Polar metabolites and lipids in Ankrd55-deficient mouse CD4+ T cells activated without polarizing cytokines (HILIC positive mode)

Naive CD4+ T cells from Ankrd55-deficient C57BL/6 mice were activated for three days with plate-bound anti-CD3 and anti-CD28 antibodies and no added cytokines (Th0 condition). ANKRD55 is an ankyrin-repeat protein whose gene locus is linked to several autoimmune diseases; it associates with mitochondria. Methanol extracts were analysed by hydrophilic interaction chromatography with positive-mode mass spectrometry.

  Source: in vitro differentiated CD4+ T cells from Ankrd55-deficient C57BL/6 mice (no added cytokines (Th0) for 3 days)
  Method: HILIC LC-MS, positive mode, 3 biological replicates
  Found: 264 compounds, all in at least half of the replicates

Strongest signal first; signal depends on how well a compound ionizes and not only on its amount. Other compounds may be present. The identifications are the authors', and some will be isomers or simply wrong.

rank,compound
1,PC 34:1
2,Isoleucine
3,Leucine
4,Phenylalanine
5,PC 30:0
6,PC 32:0
7,Glycine
8,Valine
9,PC 34:2
10,PC P-34:0 or PC O-34:1
11,Dimethylarginine
12,Glycerophosphocholine
13,Tyrosine
14,Spermidine
15,PC P-32:0 or PC O-32:1
16,PC 36:4
17,Nicotinamide
18,GABA
19,Tryptophan
20,Trimethylamine N-oxide
21,PC 36:3
22,PC O-32:0
23,PC 30:1
24,Proline
25,PC 28:0
26,Cer 18:1;O2/16:0
27,PC 33:1
28,SDMA
29,PE 34:1
30,SM 18:1;O2/16:0
31,Arginine
32,Cer 18:1;O2/24:0
33,PC P-34:1 or PC O-34:2
34,Taurine
35,PC P-36:0 or PC O-36:1
36,PC P-36:3 or PC O-36:4
37,PE P-38:6 or PE O-38:7
38,PE 38:4
39,PE P-36:4 or PE O-36:5
40,Choline
41,PC 32:2
42,PE P-38:5 or PE O-38:6
43,Cer 18:1;O2/24:1
44,PC P-36:1 or PC O-36:2
45,Cytosine
46,PE P-38:4 or PE O-38:5
47,PC 34:4
48,LPC 16:0
49,Adenosine
50,PE P-40:6 or PE O-40:7
51,PC 31:0
52,PE 36:2
53,PC P-38:4 or PC O-38:5
54,PE 40:6
55,PC P-36:2 or PC O-36:3
56,LPC 18:0
57,PC 35:2
58,PC 36:5
59,PC P-38:5 or PC O-38:6
60,Glutathione
61,SPB 16:1;O2
62,PC P-38:3 or PC O-38:4
63,PE 36:4
64,Glutamic acid
65,PE P-34:1 or PE O-34:2
66,Phosphocholine
67,PE 38:6
68,Pantothenic acid
69,Betaine
70,Cer 18:1;O2/22:0
71,PC 31:1
72,PE 32:1
73,PE 34:2
74,5'-Methylthioadenosine
75,LPC O-16:0
76,Creatine
77,Sphingosine
78,CAR 2:0
79,Carnitine
80,PC P-30:0 or PC O-30:1
81,PC P-36:4 or PC O-36:5
82,CAR 4:0
83,Phytosphingosine
84,DG 36:2
85,PC P-34:2 or PC O-34:3
86,PE 36:3
87,S-Adenosylmethionine
88,PC 33:2
89,Hydroxyproline
90,Stearamide
91,PE P-36:1 or PE O-36:2
92,PE P-40:4 or PE O-40:5
93,LPC 18:1
94,LPE 18:0
95,Glutamine
96,GlcCer 18:1;O2/22:0
97,PC P-38:2 or PC O-38:3
98,Cer 18:1;O2/18:0
99,PC P-34:3 or PC O-34:4
100,PC P-32:1 or PC O-32:2
101,DG 38:5
102,Tetradecylamine
103,Sphinganine
104,N1-Acetylspermidine
105,Alanine
106,SM 18:1;O2/18:3
107,LPC O-18:0
108,PC P-38:6 or PC O-38:7
109,Cer 18:1;O2/24:2
110,"N,N-Dimethylhexadecylamine"
111,Creatinine
112,Asparagine
113,SM 18:1;O2/16:1
114,PE P-36:2 or PE O-36:3
115,Cer 18:1;O2/20:0
116,PE P-34:2 or PE O-34:3
117,Tridecylamine
118,PC 35:3
119,Putrescine
120,1-DeoxyCer 18:0;O2/24:1
121,PC 30:2
122,LPC 14:0
123,Urocanic acid
124,PE 30:0
125,DG 36:3
126,Cer 18:1;O2/14:0
127,GlcCer 18:1;O2/18:0
128,LPE P-18:0 or LPE O-18:1
129,Thiamine
130,3-Dehydroxycarnitine
131,Cer 18:1;O2/16:1
132,DG 36:4
133,LPE 16:0
134,Cer 18:1;O2/23:0
135,SM 18:1;O2/18:0
136,SM 18:1;O2/14:0
137,Cer 18:1;O2/22:1
138,PE P-34:0 or PE O-34:1
139,Inosine
140,Cytidine
141,LPC P-18:0 or LPC O-18:1
142,LPC 16:1
143,LPE 18:1
144,GlcCer 18:1;O2/20:0
145,Spermine
146,Aspartic acid
147,SM 18:1;O2/15:0
148,PE P-39:6 or PE O-39:7
149,7alpha-Hydroxy-4-cholesten-3-one
150,beta-Alanine
151,Lysine
152,LPE 20:4
153,PE P-39:4 or PE O-39:5
154,Citrulline
155,SM 18:1;O2/22:0
156,Cer 18:1;O2/23:1
157,Histidine
158,LPE 22:6
159,Cer 18:1;O2/15:0
160,LPC 20:4
161,CAR 3:0
162,Hypotaurine
163,PE 37:4
164,"N6,N6,N6-Trimethyllysine"
165,LPC 17:0
166,LPC 18:2
167,Biopterin
168,Threonine
169,1-Methyladenosine
170,SPB 20:0;O2
171,Biotin
172,PE 35:2
173,CAR 5:0
174,PC P-36:5 or PC O-36:6
175,LPE 22:5
176,Pro-Pro
177,Methionine
178,N-Acetylarginine
179,LPC 20:0
180,Serine
181,Cer 18:1;O2/17:0
182,S-Adenosylhomocysteine
183,Linoleoyl ethanolamide
184,Pantothenol
185,LPC 20:1
186,Argininosuccinic acid
187,Cystine
188,Oleoyl ethanolamide
189,LPC 24:0
190,Ornithine
191,myo-Inositol
192,Guanosine
193,LPC P-16:0 or LPC O-16:1
194,Alloisoleucine
195,Cer 18:1;O2/18:1
196,Phenylacetylglycine
197,SM 18:1;O2/18:1
198,N-Acetylgalactosamine
199,Glycodeoxycholic acid or Glycochenodeoxycholic acid
200,Anandamide
201,SM 18:1;O2/20:0
202,3-Methylhistidine
203,Xanthosine
204,Proline betaine
205,TG 44:1
206,4-Acetamidobutanoic acid
207,Pterin
208,Guanidoacetic acid
209,13-cis-Retinoic acid
210,GlcCer 18:1;O2/23:0
211,CAR 16:0
212,N-Acetylmethionine
213,CAR 6:0
214,N-Acetylputrescine
215,Deoxyadenosine
216,Ile-Pro
217,SM 18:1;O2/17:0
218,Palmitoleoyl ethanolamide
219,Tyr-Lys
220,TG 46:2
221,Cer 18:1;O2/20:1
222,"N6,N6-Dimethyllysine"
223,7-Methylguanine
224,LPC 19:0
225,5-Methylcytidine
226,N-Acetylalanine
227,Dimethylglycine
228,CAR 4:0;OH
229,GlcCer 18:2;O2/22:0
230,Nicotinic acid
231,Pyridoxal
232,LPC 22:6
233,LPC 22:5
234,Trigonelline
235,Myristoleic acid
236,Imidazolepropionic acid
237,CAR 18:0
238,Ile-Ile
239,CAR 14:0
240,Palmitoylethanolamide
241,Deoxycytidine
242,N-Acetylcadaverine
243,LPC 15:0
244,N6-Methyllysine
245,Methionine sulfoxide
246,Homoarginine
247,Methylimidazoleacetic acid
248,N-Acetylisoputreanine
249,Acetylcholine
250,Histamine
251,LPE 16:1
252,Indoleacetic acid
253,N-Acetylornithine
254,Xanthine
255,N-Acetylglutamic acid
256,SPB 22:1;O2
257,3-Guanidinopropanoic acid
258,1-Methylguanosine
259,CAR 7:1
260,1-Methylguanine
261,Caprylic acid
262,N6-Acetyllysine
263,Kynurenic acid
264,Methylguanidine

Phosphatidylcholines, led by PC 34:1, and the amino acids isoleucine, leucine and phenylalanine dominate the signal, followed by glycine, valine and dimethylarginine. Response varies strongly between compound classes, so ranks across classes are not direct comparisons of amount.